**Bacillus subtilis ymcA deletion versus wild type: whole-cell proteome 60 minutes after heat shock at 54 °C**

The Y-complex (YaaT, YlbF and YmcA) gives the endonuclease RNase Y its specificity, guiding it to processing sites in mRNAs and to rRNA in mature ribosomes; cells lacking it cope poorly with heat. Wild-type and ymcA-deleted Bacillus subtilis growing exponentially in LB at 37 °C were shifted to 54 °C, a severe heat shock, and whole-cell proteomes were compared after one hour. Heat shock in this bacterium induces chaperones and Clp proteases through inactivation of the repressors HrcA and CtsR.

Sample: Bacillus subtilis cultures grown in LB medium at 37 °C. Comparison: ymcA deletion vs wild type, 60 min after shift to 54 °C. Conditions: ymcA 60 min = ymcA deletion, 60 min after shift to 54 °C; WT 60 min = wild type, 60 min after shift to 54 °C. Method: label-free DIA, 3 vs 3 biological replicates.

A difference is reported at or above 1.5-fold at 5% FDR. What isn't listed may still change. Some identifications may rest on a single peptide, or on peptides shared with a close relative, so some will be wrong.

Of 2154 proteins tested, 41 were higher and 61 lower in “ymcA 60 min” than in “WT 60 min”.

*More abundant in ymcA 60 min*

| gene name | name | factor | q |
| --- | --- | --- | --- |
| ymzA | Uncharacterized protein YmzA | 7.5× | 0.02 |
| yhdX | Uncharacterized protein YhdX | 6.7× | 0.02 |
| yojF | Uncharacterized protein YojF | 5× | 0.03 |
| pfyP | Blue-light photoreceptor | 4.5× | 0.02 |
| sufA | Uncharacterized protein SufA | 4.5× | 0.03 |
| nfrA1 | FMN reductase (NADPH) | 4.1× | 0.007 |
| pksR | Polyketide synthase PksR | 4× | 0.03 |
| yjbI | Group 2 truncated hemoglobin YjbI | 3.9× | 0.05 |
| ptsH | Phosphocarrier protein HPr | 3.7× | 0.007 |
| vmlR | Ribosome protection protein VmlR | 3.6× | 0.04 |
| yxiE | Universal stress protein YxiE | 3.1× | 0.02 |
| yckB | Probable ABC transporter extracellular-binding protein YckB | 3.1× | 0.02 |
| mcsB | Protein-arginine kinase | 3× | 0.007 |
| comEB | ComE operon protein 2 | 2.9× | 0.02 |
| ytfP | Uncharacterized protein YtfP | 2.8× | 0.03 |
| yitL | Uncharacterized protein YitL | 2.7× | 0.02 |
| rpmB | Large ribosomal subunit protein bL28 | 2.7× | 0.02 |
| clpE | ATP-dependent Clp protease ATP-binding subunit ClpE | 2.6× | 0.04 |
| trmB | tRNA (guanine-N(7)-)-methyltransferase | 2.4× | 0.03 |
| ytwF | Putative sulfurtransferase YtwF | 2.4× | 0.02 |
| lytE | Probable peptidoglycan endopeptidase LytE | 2.3× | 0.02 |
| yktB | UPF0637 protein YktB | 2.2× | 0.02 |
| metK | S-adenosylmethionine synthase | 2.2× | 0.02 |
| mnmE | tRNA modification GTPase MnmE | 2.1× | 0.03 |
| treP | PTS system trehalose-specific EIIBC component | 2.1× | 0.02 |
| drm | Phosphopentomutase | 2.1× | 0.02 |
| fhuD | Iron(3+)-hydroxamate-binding protein FhuD | 2.1× | 0.04 |
| rpsP | Small ribosomal subunit protein bS16 | 2.1× | 0.03 |
| murAA | UDP-N-acetylglucosamine 1-carboxyvinyltransferase 1 | 2.1× | 0.04 |
| ispG | 4-hydroxy-3-methylbut-2-en-1-yl diphosphate synthase (flavodoxin) | 2× | 0.02 |
| speE | Polyamine aminopropyltransferase | 2× | 0.03 |
| ptsG | PTS system glucose-specific EIICBA component | 2× | 0.02 |
| mreB | Cell shape-determining protein MreB | 1.8× | 0.04 |
| ddl | D-alanine--D-alanine ligase | 1.8× | 0.04 |
| dltA | D-alanine--D-alanyl carrier protein ligase | 1.8× | 0.04 |
| ytsJ | Bifunctional malic/malolactic enzyme | 1.8× | 0.04 |
| fabI | Enoyl-[acyl-carrier-protein] reductase [NADH] FabI | 1.8× | 0.03 |
| asnB | Asparagine synthetase [glutamine-hydrolyzing] 1 | 1.7× | 0.03 |
| dapH | 2,3,4,5-tetrahydropyridine-2,6-dicarboxylate N-acetyltransferase | 1.7× | 0.05 |
| mreBH | Cell shape-determining protein MreBH | 1.7× | 0.05 |
| rpsM | Small ribosomal subunit protein uS13 | 1.7× | 0.04 |

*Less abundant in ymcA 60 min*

| gene | protein name | factor | q |
| --- | --- | --- | --- |
| mtbP | Putative type II methyltransferase M.BsuMIIP | 22× | 0.02 |
| yfmS | Putative sensory transducer protein YfmS | 8.3× | 0.02 |
| dhbF | Dimodular nonribosomal peptide synthase | 7.4× | 0.02 |
| hemAT | Heme-based aerotactic transducer HemAT | 7.1× | 0.04 |
| cysC | Probable adenylyl-sulfate kinase | 7.1× | 0.03 |
| yvkB | Uncharacterized HTH-type transcriptional regulator YvkB | 6.7× | 0.04 |
| yitJ | Bifunctional homocysteine S-methyltransferase/5,10-methylenetetrahydrofolate reductase | 6.5× | 0.03 |
| wprA | Cell wall-associated protease | 5× | 0.03 |
| yfmT | Benzaldehyde dehydrogenase YfmT | 4.9× | 0.007 |
| dctA | C4-dicarboxylate transport protein | 4.2× | 0.008 |
| metI | Cystathionine gamma-synthase/O-acetylhomoserine (thiol)-lyase | 4.2× | 0.04 |
| hpr | DNA-binding transcriptional repressor ScoC | 4.2× | 0.03 |
| yvyF | Uncharacterized protein YvyF | 4.1× | 0.02 |
| spoVG | Putative septation protein SpoVG | 3.9× | 0.04 |
| mcpC | Methyl-accepting chemotaxis protein McpC | 3.9× | 0.02 |
| ctaD | Cytochrome c oxidase subunit 1 | 3.7× | 0.04 |
| mcpA | Methyl-accepting chemotaxis protein McpA | 3.6× | 0.02 |
| dhbE | 2,3-dihydroxybenzoate-AMP ligase | 3.5× | 0.03 |
| bacD | Alanine--anticapsin ligase | 3.5× | 0.04 |
| metE | 5-methyltetrahydropteroyltriglutamate--homocysteine methyltransferase | 3.5× | 0.03 |
| yqbC | Uncharacterized protein YqbC | 3.5× | 0.04 |
| icd | Isocitrate dehydrogenase [NADP] | 3.4× | 0.006 |
| sat | Sulfate adenylyltransferase | 3.4× | 0.02 |
| purQ | Phosphoribosylformylglycinamidine synthase subunit PurQ | 3.4× | 0.05 |
| mdh | Malate dehydrogenase | 3.3× | 0.006 |
| murQ | N-acetylmuramic acid 6-phosphate etherase | 3.3× | 0.03 |
| citZ | Citrate synthase 2 | 3.3× | 0.02 |
| oppD | Oligopeptide transport ATP-binding protein OppD | 3.2× | 0.02 |
| pckA | Phosphoenolpyruvate carboxykinase (ATP) | 3.1× | 0.03 |
| cwlS | D-gamma-glutamyl-meso-diaminopimelic acid endopeptidase CwlS | 3.1× | 0.03 |
| feuA | Iron-uptake system-binding protein | 3.1× | 0.007 |
| serA | D-3-phosphoglycerate dehydrogenase | 3.1× | 0.008 |
| cheA | Chemotaxis protein CheA | 3.1× | 0.05 |
| fliF | Flagellar M-ring protein | 3× | 0.05 |
| fliY | Flagellar motor switch phosphatase FliY | 3× | 0.04 |
| rocD | Ornithine aminotransferase | 2.9× | 0.02 |
| sucC | Succinate--CoA ligase [ADP-forming] subunit beta | 2.9× | 0.006 |
| cheV | Chemotaxis protein CheV | 2.9× | 0.04 |
| ilvA | L-threonine dehydratase biosynthetic IlvA | 2.8× | 0.04 |
| mtnK | Methylthioribose kinase | 2.8× | 0.04 |
| acsA | Acetyl-coenzyme A synthetase | 2.8× | 0.02 |
| yisK | Oxaloacetate tautomerase YisK | 2.7× | 0.04 |
| ndk | Nucleoside diphosphate kinase | 2.7× | 0.02 |
| sucD | Succinate--CoA ligase [ADP-forming] subunit alpha | 2.6× | 0.007 |
| iolW | scyllo-inositol 2-dehydrogenase (NADP(+)) IolW | 2.6× | 0.02 |
| gltA | Glutamate synthase [NADPH] large chain | 2.6× | 0.04 |
| dhaS | Putative aldehyde dehydrogenase DhaS | 2.5× | 0.03 |
| citB | Aconitate hydratase A | 2.5× | 0.02 |
| srfAA | Surfactin synthase subunit 1 | 2.4× | 0.03 |
| rocA | 1-pyrroline-5-carboxylate dehydrogenase | 2.4× | 0.04 |
| flgG | Flagellar basal-body rod protein FlgG | 2.4× | 0.05 |
| lutB | Lactate utilization protein B | 2.3× | 0.03 |
| purT | Formate-dependent phosphoribosylglycinamide formyltransferase | 2.2× | 0.03 |
| mtnA | Methylthioribose-1-phosphate isomerase | 2.2× | 0.05 |
| hag | Flagellin | 2.1× | 0.02 |
| odhA | 2-oxoglutarate dehydrogenase E1 component | 2× | 0.03 |
| lutC | Lactate utilization protein C | 1.9× | 0.03 |
| yxkC | Uncharacterized protein YxkC | 1.9× | 0.04 |
| yutJ | NADH dehydrogenase-like protein YutJ | 1.8× | 0.04 |
| odhB | Dihydrolipoyllysine-residue succinyltransferase component of 2-oxoglutarate dehydrogenase complex | 1.7× | 0.04 |

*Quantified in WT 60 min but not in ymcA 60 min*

| gene | protein name | replicates detected |
| --- | --- | --- |
| ymcA | Uncharacterized protein YmcA | 3/3 |

Among proteins higher in the mutant are the CtsR-regulated ClpE and the arginine kinase McsB, and the ribosome protection protein VmlR. Citric acid cycle enzymes (citrate synthase, isocitrate dehydrogenase, malate dehydrogenase) and sulfur assimilation and methionine synthesis enzymes (Sat, CysC, MetI, MetE) are lower. The mutant is a single deletion strain, so part of the difference may reflect strain background rather than heat shock itself.